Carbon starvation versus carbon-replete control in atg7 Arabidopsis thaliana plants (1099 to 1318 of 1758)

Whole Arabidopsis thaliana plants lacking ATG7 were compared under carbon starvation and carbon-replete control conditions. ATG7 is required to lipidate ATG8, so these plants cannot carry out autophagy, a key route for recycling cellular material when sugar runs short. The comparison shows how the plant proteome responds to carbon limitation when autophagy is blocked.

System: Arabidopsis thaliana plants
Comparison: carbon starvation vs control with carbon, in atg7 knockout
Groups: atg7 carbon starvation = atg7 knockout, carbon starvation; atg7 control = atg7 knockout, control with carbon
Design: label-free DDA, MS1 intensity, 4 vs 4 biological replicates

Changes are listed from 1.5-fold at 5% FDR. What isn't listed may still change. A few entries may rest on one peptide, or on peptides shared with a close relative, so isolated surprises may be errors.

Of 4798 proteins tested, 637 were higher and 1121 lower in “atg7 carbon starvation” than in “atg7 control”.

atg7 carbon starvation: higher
Protein disulfide isomerase-like 1-6 (PDIL1-6): 1.6x, 4/4 agree, q=0.0001; Small RNA degrading nuclease 3 (SDN3): 1.6x, 4/4 agree, q=0.003; Dihydropyrimidinase (PYD2): 1.6x, 4/4 agree, q=0.001; UDP-glycosyltransferase 76E11 (UGT76E11): 1.6x, 4/4 agree, q=0.009; Uncharacterized protein (At1g02816): 1.6x, 4/4 agree, q=0.0001; Adaptin ear-binding coat-associated protein 1 NECAP-1 (At3g58600): 1.6x, 4/4 agree, q=0.0005; Mitogen-activated protein kinase 3 (MPK3): 1.6x, 4/4 agree, q=0.0001; Citrate synthase 4, mitochondrial (CSY4): 1.6x, 4/4 agree, q=2e-05; Glucose-1-phosphate adenylyltransferase large subunit 2, chloroplastic (APL2): 1.6x, 4/4 agree, q=0.007; At5g10460 (At5g10460): 1.6x, 4/4 agree, q=0.0007; Receptor-like protein 19 (RLP19): 1.6x, 4/4 agree, q=0.02; Uncharacterized protein (At1g14210): 1.6x, 4/4 agree, q=2e-05; Tubulin-folding cofactor B (TFCB): 1.6x, 4/4 agree, q=0.0007; ATP-dependent 6-phosphofructokinase 2 (PFK2): 1.6x, 4/4 agree, q=0.02; Glutathione S-transferase U5 (GSTU5): 1.6x, 4/4 agree, q=3e-06; UDP-glycosyltransferase 71C5 (UGT71C5): 1.6x, 4/4 agree, q=5e-05; Delta(3,5)-Delta(2,4)-dienoyl-CoA isomerase, peroxisomal (DCI1): 1.6x, 4/4 agree, q=0.001; Calmodulin-binding protein 60 B (CBP60B): 1.6x, 4/4 agree, q=0.02; Cathepsin B-like protease 3 (CATHB3): 1.6x, 4/4 agree, q=0.0001; AT4G02800.1: 1.6x, 4/4 agree, q=0.02; Auxin-binding protein 1 (ERABP1): 1.6x, 4/4 agree, q=0.05; Galactokinase (GAL1): 1.6x, 4/4 agree, q=7e-06; Xanthine dehydrogenase 1 (XDH1): 1.6x, 4/4 agree, q=6e-05; Methylesterase 3 (MES3): 1.6x, 4/4 agree, q=0.04; Aminopeptidase M1 (APM1): 1.6x, 4/4 agree, q=5e-06; Uncharacterized protein (At1g15230): 1.6x, 4/4 agree, q=0.002; Putative RING-H2 finger protein ATL35 (ATL35): 1.6x, 3/3 agree, q=0.009; Protein ALTERED SEED GERMINATION 2 (ASG2): 1.6x, 4/4 agree, q=0.002.
Aspartate aminotransferase, mitochondrial (ASP1): 1.6x, 4/4 agree, q=1e-05; NAD(P)H dehydrogenase (quinone) FQR1 (FQR1): 1.6x, 4/4 agree, q=3e-05; Uncharacterized protein At3g61260 (At3g61260): 1.6x, 4/4 agree, q=0.002; Chalcone--flavanone isomerase 1 (CHI1): 1.6x, 4/4 agree, q=0.0002; At4g34150 (At4g34150): 1.6x, 4/4 agree, q=0.01; TBC1 domain family member 15 (At5g52580): 1.6x, 4/4 agree, q=0.04; Receptor-like protein kinase HERK 1 (HERK1): 1.6x, 4/4 agree, q=0.02; Uncharacterized GPI-anchored protein At5g19230 (At5g19230): 1.6x, 4/4 agree, q=0.0001; Thiosulfate/3-mercaptopyruvate sulfurtransferase 2 (STR2): 1.6x, 4/4 agree, q=2e-05; Probable glutathione peroxidase 8 (GPX8): 1.6x, 4/4 agree, q=1e-05; Probable hydroxyacylglutathione hydrolase 2, chloroplastic (GLX2-4): 1.6x, 4/4 agree, q=0.0003; Iron-sulfur cluster co-chaperone protein HscB homolog (HSCB): 1.6x, 4/4 agree, q=0.006; Sterol carrier protein 2 (SCP2): 1.6x, 4/4 agree, q=4e-06; 2-alkenal reductase [NAD(P)(+)] (At5g17000): 1.6x, 4/4 agree, q=0.006; Glutathione S-transferase U27 (GSTU27): 1.6x, 4/4 agree, q=7e-05; Alkaline/neutral invertase CINV2 (CINV2): 1.6x, 4/4 agree, q=0.0006; Oil body-associated protein 2A (OBAP2A): 1.6x, 4/4 agree, q=0.02; NADPH:quinone oxidoreductase (NQR): 1.6x, 4/4 agree, q=0.0003; (thale cress) hypothetical protein (At5g58340): 1.6x, 4/4 agree, q=0.008; CTLH domain-containing protein (At5g66810): 1.6x, 4/4 agree, q=0.009; NADPH-dependent aldehyde reductase-like protein, chloroplastic (At3g03980): 1.6x, 4/4 agree, q=6e-05; NAD(P)-binding Rossmann-fold superfamily protein (At1g66130): 1.6x, 4/4 agree, q=0.0005; Arginase 1, mitochondrial (ARGAH1): 1.6x, 4/4 agree, q=0.006; ATP-citrate synthase alpha chain protein 3 (ACLA-3): 1.6x, 4/4 agree, q=3e-06; Serine/threonine-protein phosphatase BSL1 (BSL1): 1.6x, 4/4 agree, q=0.0003; Probable sarcosine oxidase (At2g24580): 1.6x, 4/4 agree, q=0.0007; Abscisic acid receptor PYR1 (PYR1): 1.6x, 4/4 agree, q=6e-06; SUMO-conjugating enzyme SCE1 (SCE1): 1.6x, 4/4 agree, q=0.03.
FBD domain family (At1g26815): 1.6x, 4/4 agree, q=0.008; KONJAC 1 (AT1G74910.2): 1.6x, 4/4 agree, q=2e-05; Peptidyl-prolyl cis-trans isomerase CYP19-2 (CYP19-2): 1.5x, 4/4 agree, q=0.0006; Superoxide dismutase [Mn] 1, mitochondrial (MSD1): 1.5x, 4/4 agree, q=1e-06; Glucosamine 6-phosphate N-acetyltransferase (GNA1): 1.5x, 4/4 agree, q=0.003; Methylesterase 2 (MES2): 1.5x, 4/4 agree, q=0.0003; Cytosolic calcium-binding protein 2 (CCaP2): 1.5x, 4/4 agree, q=8e-05; Probable CCR4-associated factor 1 homolog 6 (CAF1-6): 1.5x, 4/4 agree, q=0.02; NADPH-dependent oxidoreductase 2-alkenal reductase (AER): 1.5x, 4/4 agree, q=1e-05; Ferredoxin-3, chloroplastic (FD3): 1.5x, 4/4 agree, q=0.01; succinate dehydrogenase 3-2 (AT4G32210.1): 1.5x, 4/4 agree, q=0.01; Thiol protease aleurain (ALEU): 1.5x, 4/4 agree, q=0.0001; Thioredoxin-like protein CXXS1 (CXXS1): 1.5x, 4/4 agree, q=0.01; Protein ENDOPLASMIC RETICULUM-ARRESTED PEN3 (EAP3): 1.5x, 4/4 agree, q=0.002; Indole-3-acetic acid-amido synthetase GH3.5 (GH3.5): 1.5x, 4/4 agree, q=0.003; Serine/threonine-protein phosphatase PP1 isozyme 8 (TOPP8): 1.5x, 4/4 agree, q=0.0008; Superoxide dismutase [Cu-Zn] 2, chloroplastic (CSD2): 1.5x, 4/4 agree, q=0.02; 50S ribosomal protein L27 (At2g16930): 1.5x, 4/4 agree, q=0.002; AT5G56350.1: 1.5x, 4/4 agree, q=2e-05; 3-hydroxyisobutyryl-CoA hydrolase-like protein 3, mitochondrial (At4g13360): 1.5x, 4/4 agree, q=3e-05; Aquaporin PIP2-7 (PIP2-7): 1.5x, 4/4 agree, q=0.001; Methylesterase 10 (MES10): 1.5x, 4/4 agree, q=0.0003; Protein LURP-one-related 15 (At5g01750): 1.5x, 4/4 agree, q=0.002; BSD domain-containing protein (At1g69030): 1.5x, 4/4 agree, q=0.002; Aminoaldehyde dehydrogenase ALDH10A9, peroxisomal (ALDH10A9): 1.5x, 4/4 agree, q=9e-05; Glutathione S-transferase DHAR1, mitochondrial (DHAR1): 1.5x, 4/4 agree, q=6e-05; (thale cress) hypothetical protein (At1g14060): 1.5x, 4/4 agree, q=0.007; Classical AGP protein (At5g11680): 1.5x, 4/4 agree, q=3e-05.
DNA repair RAD52-like protein 2, chloroplastic (RAD52-2): 1.5x, 4/4 agree, q=0.002; Probable choline kinase 1 (CK1): 1.5x, 4/4 agree, q=0.004; At1g44820 (At1g44820): 1.5x, 4/4 agree, q=0.0005; Pyrophosphate--fructose 6-phosphate 1-phosphotransferase subunit beta 2 (PFP-BETA2): 1.5x, 4/4 agree, q=4e-05; Urease (URE): 1.5x, 4/4 agree, q=0.03; Leucine aminopeptidase 2, chloroplastic (LAP2): 1.5x, 4/4 agree, q=6e-06; Cytochrome b-c1 complex subunit 6-1, mitochondrial (QCR6-1): 1.5x, 4/4 agree, q=0.0002; High mobility group B protein 5 (HMGB5): 1.5x, 4/4 agree, q=0.02; D-lactate dehydrogenase [cytochrome], mitochondrial (DLD): 1.5x, 4/4 agree, q=0.0003; Serine carboxypeptidase-like 50 (SCPL50): 1.5x, 4/4 agree, q=0.006; Superoxide dismutase [Cu-Zn] 3 (CSD3): 1.5x, 4/4 agree, q=0.0008; F14O10.3 protein (At1g20370): 1.5x, 4/4 agree, q=0.001; 4-hydroxy-tetrahydrodipicolinate reductase 2, chloroplastic (DAPB2): 1.5x, 4/4 agree, q=0.03; Nuclear pore complex protein NUP58 (NUP58): 1.5x, 4/4 agree, q=0.01; Pulmonary surfactant-associated protein B (At3g51730): 1.5x, 4/4 agree, q=0.02; UDP-glycosyltransferase 88A1 (UGT88A1): 1.5x, 4/4 agree, q=2e-05; Probable quinone oxidoreductase (At5g61510): 1.5x, 4/4 agree, q=2e-05; Prolyl carboxypeptidase like protein (At4g36195): 1.5x, 4/4 agree, q=0.0005; Probable protein phosphatase 2C 21 (PPC4-2): 1.5x, 4/4 agree, q=0.0008; Xylulose kinase 2 (XK2): 1.5x, 4/4 agree, q=9e-06; Gibberellin-regulated protein 14 (GASA14): 1.5x, 4/4 agree, q=0.02; 14-3-3-like protein GF14 omega (GRF2): 1.5x, 4/4 agree, q=8e-06; Protein AIG2 B (AIG2B): 1.5x, 4/4 agree, q=0.002; ABC transporter B family member 25, mitochondrial (ABCB25): 1.5x, 4/4 agree, q=0.03; Probable carboxylesterase 2 (CXE2): 1.5x, 4/4 agree, q=0.001; Basic endochitinase B (CHI-B): 1.5x, 4/4 agree, q=0.005.

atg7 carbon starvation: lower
Nuclear pore complex protein NUP85 (NUP85): 2.4x, 4/4 agree, q=0.04; Glycine-rich RNA-binding protein 3, mitochondrial (RBG3): 2.4x, 4/4 agree, q=0.0002; Signal recognition particle 43 kDa protein, chloroplastic (CAO): 2.4x, 4/4 agree, q=3e-05; Cysteine protease RD19A (RD19A): 2.4x, 4/4 agree, q=0.0002; Phosphopantothenoylcysteine decarboxylase (HAL3A): 2.4x, 4/4 agree, q=0.004; Ribosomal protein L7Ae/L30e/S12e/Gadd45 family protein (At4g12600): 2.4x, 4/4 agree, q=0.002; Glycine-rich RNA-binding protein 2, mitochondrial (RBG2): 2.4x, 4/4 agree, q=5e-06; homolog of nucleolar protein NOP56 (At1g56110): 2.4x, 4/4 agree, q=0.004; 1-deoxy-D-xylulose 5-phosphate reductoisomerase, chloroplastic (DXR): 2.3x, 4/4 agree, q=2e-06; Ferredoxin-thioredoxin reductase subunit A1, chloroplastic (FTRA1): 2.3x, 4/4 agree, q=0.0002; Calcium-dependent protein kinase 13 (CPK13): 2.3x, 4/4 agree, q=0.009; Biotin synthase, mitochondrial (BIO2): 2.3x, 4/4 agree, q=1e-05; Varicose-related protein (VCR): 2.3x, 4/4 agree, q=0.001; plastid transcriptionally active 18 (AT2G32180.1): 2.3x, 4/4 agree, q=0.009; Pentatricopeptide repeat-containing protein At1g80270, mitochondrial (At1g80270): 2.3x, 4/4 agree, q=0.03; (thale cress) hypothetical protein (At1g27090): 2.3x, 4/4 agree, q=0.02; 31 kDa ribonucleoprotein, chloroplastic (CP31A): 2.3x, 4/4 agree, q=5e-07; Nucleosome assembly protein 1;3 (NAP1;3): 2.3x, 4/4 agree, q=0.0003; AP-2 complex subunit mu (AP2M): 2.3x, 4/4 agree, q=0.002; L-ascorbate oxidase (AAO): 2.3x, 4/4 agree, q=0.004; Protein SPIRAL1-like 3 (SP1L3): 2.3x, 4/4 agree, q=0.004; Protein kinase superfamily protein with octicosapeptide/Phox/Bem1p domain (At3g46920): 2.3x, 4/4 agree, q=0.005; Maspardin (At4g12230): 2.3x, 4/4 agree, q=0.0008; UBA domain-containing protein (At1g04850): 2.3x, 4/4 agree, q=0.008; CDK5RAP3 protein homolog (At5g06830): 2.3x, 4/4 agree, q=0.04; Ecotropic viral integration site protein (At2g44360): 2.3x, 4/4 agree, q=0.003; Pantoate--beta-alanine ligase (At5g48840): 2.3x, 3/3 agree, q=0.007; DNA J protein A7 (At1g80030): 2.3x, 3/3 agree, q=0.03; At2g10940/F15K19.1 (At2g10940): 2.3x, 4/4 agree, q=0.0003.
Protein ELC (ELC): 2.3x, 4/4 agree, q=0.006; Protein CLMP1 (CLMP1): 2.3x, 4/4 agree, q=0.006; Glutathione S-transferase U18 (GSTU18): 2.3x, 4/4 agree, q=0.04; Nascent polypeptide-associated complex subunit alpha-like protein 5 (At1g33040): 2.3x, 4/4 agree, q=1e-05; Cell division protein FtsZ homolog 2-2, chloroplastic (FTSZ2-2): 2.3x, 3/3 agree, q=0.02; AP-4 complex subunit sigma (At2g19790): 2.3x, 4/4 agree, q=7e-05; 2-isopropylmalate synthase 1, chloroplastic (IPMS1): 2.3x, 4/4 agree, q=6e-07; GTP-binding protein OBGC, chloroplastic (OBGL): 2.3x, 4/4 agree, q=3e-05; At1g68680 (At1g68680): 2.3x, 4/4 agree, q=0.001; AT5G64420.1: 2.3x, 3/3 agree, q=0.01; glucose sensitive mutant 3, embryo defective 1303 (AT1G56200.1): 2.3x, 4/4 agree, q=0.0009; SMALLER WITH VARIABLE BRANCHES (At1g56580): 2.3x, 4/4 agree, q=6e-07; tRNA (guanine(26)-N(2))-dimethyltransferase 1 (At5g15810): 2.3x, 4/4 agree, q=6e-06; Coiled-coil domain-containing protein SCD2 (SCD2): 2.3x, 4/4 agree, q=0.01; Methionine aminopeptidase 1B, chloroplastic (MAP1B): 2.3x, 4/4 agree, q=0.001; Nucleoid-associated protein At4g30620, chloroplastic (At4g30620): 2.3x, 4/4 agree, q=2e-05; Magnesium-protoporphyrin IX monomethyl ester [oxidative] cyclase, chloroplastic (CRD1): 2.3x, 4/4 agree, q=2e-06; Probable ribose-5-phosphate isomerase 1 (RPI1): 2.3x, 4/4 agree, q=0.0008; Transmembrane 9 superfamily member 9 (TMN9): 2.2x, 4/4 agree, q=9e-06; GTPase ERA-like, chloroplastic (At5g66470): 2.2x, 4/4 agree, q=1e-05; Clathrin interactor EPSIN 2 (EPSIN2): 2.2x, 4/4 agree, q=0.0008; Protein disulfide isomerase-like 1-5 (PDIL1-5): 2.2x, 2/2 agree, q=0.01; Ribosome biogenesis protein WDR12 homolog (WDR12): 2.2x, 4/4 agree, q=0.0006; Protein YCF54, chloroplastic (YCF54): 2.2x, 4/4 agree, q=2e-06; Actin-depolymerizing factor 6 (ADF6): 2.2x, 4/4 agree, q=0.0002; AT3g27570/MMJ24_12 (At3g27570): 2.2x, 4/4 agree, q=8e-05; 1,4-alpha-glucan-branching enzyme 2-1, chloroplastic/amyloplastic (SBE2.1): 2.2x, 4/4 agree, q=0.0001; Eukaryotic translation initiation factor isoform 4G-2 (EIF(ISO)4G2): 2.2x, 4/4 agree, q=0.0001; S1 domain-containing RBP (At1g12800): 2.2x, 4/4 agree, q=1e-05.
Elongin-C (At5g59140): 2.2x, 4/4 agree, q=0.0002; Rhomboid-like protein 15 (RBL15): 2.2x, 4/4 agree, q=0.02; AT-rich interactive domain-containing protein 3 (ARID3): 2.2x, 4/4 agree, q=0.02; Ascorbate transporter, chloroplastic (PHT4;4): 2.2x, 3/3 agree, q=0.002; Serine/threonine-protein kinase BSK7 (BSK7): 2.2x, 4/4 agree, q=0.008; ATPase 1, plasma membrane-type (AHA1): 2.2x, 4/4 agree, q=0.0001; GDSL esterase/lipase At4g30140 (At4g30140): 2.2x, 4/4 agree, q=0.004; Glycine-rich RNA-binding protein 7 (RBG7): 2.2x, 4/4 agree, q=1e-05; Probable chalcone--flavanone isomerase 3 (CHI3): 2.2x, 4/4 agree, q=4e-05; Protein CHLORORESPIRATORY REDUCTION 41, chloroplastic (CRR41): 2.2x, 4/4 agree, q=1e-05; E3 ubiquitin-protein ligase KEG (KEG): 2.2x, 4/4 agree, q=8e-05; Clathrin light chain 2 (CLC2): 2.2x, 4/4 agree, q=5e-05; ATP-dependent zinc metalloprotease FTSH 9, chloroplastic (FTSH9): 2.2x, 4/4 agree, q=0.008; Protein TOC75-3, chloroplastic (TOC75-3): 2.2x, 4/4 agree, q=0.0001; AT5G08540.1: 2.2x, 4/4 agree, q=0.005; S-adenosylmethionine synthase 4 (METK4): 2.2x, 4/4 agree, q=1e-06; Peptidyl-prolyl cis-trans isomerase FKBP16-1, chloroplastic (FKBP16-1): 2.2x, 3/3 agree, q=0.002; DNA gyrase subunit B, chloroplastic (GYRBC): 2.2x, 4/4 agree, q=0.0002; Inositol-3-phosphate synthase isozyme 1 (IPS1): 2.2x, 4/4 agree, q=7e-05; ATP-dependent zinc metalloprotease FTSH 10, mitochondrial (FTSH10): 2.2x, 4/4 agree, q=0.0002; MOB kinase activator-like 1A (MOB1A): 2.2x, 4/4 agree, q=0.001; Aspartic proteinase A1 (APA1): 2.2x, 4/4 agree, q=2e-07; Pre-rRNA-processing protein TSR2 (At5g27990): 2.2x, 4/4 agree, q=2e-05; Tubulin alpha-1 chain (TUBA1): 2.2x, 4/4 agree, q=0.001; CRS2-associated factor 1, chloroplastic (At2g20020): 2.2x, 4/4 agree, q=0.002; AT2G03140.12: 2.2x, 4/4 agree, q=7e-05; RRM domain-containing protein (At2g46780): 2.2x, 4/4 agree, q=0.0005; Photosystem I reaction center subunit psaK, chloroplastic (PSAK): 2.2x, 4/4 agree, q=1e-05; Dicarboxylate transporter 2.1, chloroplastic (DIT2-1): 2.2x, 4/4 agree, q=1e-05.
Cytochrome f (petA): 2.2x, 4/4 agree, q=2e-06; phosphoglucomutase (alpha-D-glucose-1,6-bisphosphate-dependent) (At1g70820): 2.2x, 4/4 agree, q=0.0001; Cytochrome P450 83B1 (CYP83B1): 2.2x, 4/4 agree, q=0.0001; (thale cress) hypothetical protein (At1g17620): 2.2x, 4/4 agree, q=0.04; At1g24050/T23E23_11 (At1g24050): 2.1x, 4/4 agree, q=3e-05; Mitochondrial import receptor subunit TOM20-4 (TOM20-4): 2.1x, 4/4 agree, q=0.009; PIGMENT DEFECTIVE 327 (AT4G30720.1): 2.1x, 4/4 agree, q=0.003; H/ACA ribonucleoprotein complex subunit 4 (CBF5): 2.1x, 4/4 agree, q=0.01; GDSL esterase/lipase At1g29670 (At1g29670): 2.1x, 4/4 agree, q=0.0003; Tomosyn (At5g05570): 2.1x, 4/4 agree, q=0.02; evolutionarily conserved C-terminal region 8 (At1g79270): 2.1x, 4/4 agree, q=0.01; DNA-directed RNA polymerases II, IV and V subunit 11 (NRPB11): 2.1x, 4/4 agree, q=2e-05; Cytochrome c-2 (CYTC-2): 2.1x, 4/4 agree, q=0.01; UDP-glycosyltransferase 73B5 (UGT73B5): 2.1x, 4/4 agree, q=0.01; Calcium-transporting ATPase 8, plasma membrane-type (ACA8): 2.1x, 4/4 agree, q=0.01; TPLATE complex muniscin-like (At5g57460): 2.1x, 4/4 agree, q=0.0007; Ras-related protein RABA1d (RABA1D): 2.1x, 4/4 agree, q=0.02; D-3-phosphoglycerate dehydrogenase 2, chloroplastic (PGDH2): 2.1x, 4/4 agree, q=0.0007; Elongator complex protein 3 (HAG3): 2.1x, 4/4 agree, q=0.0008; Bet1-like protein At4g14600 (At4g14600): 2.1x, 4/4 agree, q=0.04; NADH dehydrogenase [ubiquinone] 1 beta subcomplex subunit 8, mitochondrial (At5g47570): 2.1x, 4/4 agree, q=5e-05; Actin-depolymerizing factor 10 (ADF10): 2.1x, 4/4 agree, q=0.004; Chaperone protein ClpC2, chloroplastic (CLPC2): 2.1x, 4/4 agree, q=5e-06.